waaP, Lipopolysaccharide core heptose(I) kinase in Pseudomonas putida

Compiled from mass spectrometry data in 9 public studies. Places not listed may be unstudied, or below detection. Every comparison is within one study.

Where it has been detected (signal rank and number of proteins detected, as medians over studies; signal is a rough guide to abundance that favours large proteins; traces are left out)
• cultured cells	#1100 of 1900 (8 studies, middle half 1000 to 1300)

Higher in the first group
• gacA deletion vs parent strain [engineered Pseudomonas putida KT2440 strain 2162 cells]: 1.8x (n=4)
• 1 g/L isoprenol vs glucose [Pseudomonas putida KT2440 wild-type cells carrying plasmid pTE518]: quantified only in 1 g/L isoprenol (n=2)
• acetate-evolved clone vs parental strain, both grown in 100 mM acetate [genome-reduced Pseudomonas putida KT2440 SEM1.4 cells grown on acetate minimal medium]: 2.2x (n=4)

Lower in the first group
• isoprenol vs no isoprenol [Pseudomonas putida KT2440 strain HGL0500 cultured in M9 glucose medium]: 1.6x (n=3)
• CRISPRi of PP_0812, PP_0815 vs control strain [Pseudomonas putida KT2440 isoprenol-producing CRISPRi strains]: 8.5x (n=3)